Toxoplasma gondii TGGT1_219860, putative replication licensing factor

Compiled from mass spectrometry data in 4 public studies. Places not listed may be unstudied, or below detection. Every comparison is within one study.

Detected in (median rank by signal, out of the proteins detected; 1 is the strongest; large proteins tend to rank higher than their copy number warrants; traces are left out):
* tachyzoites; no. 510 of 4400 (3 studies, 160 to 1000)
* cultured cells; no. 1000 of 2600 (1 study)

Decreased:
* Toxoplasma gondii GT1 tachyzoites purified from infected human foreskin fibroblast cultures; iron depletion (deferoxamine) vs control: 2.5x (n=3)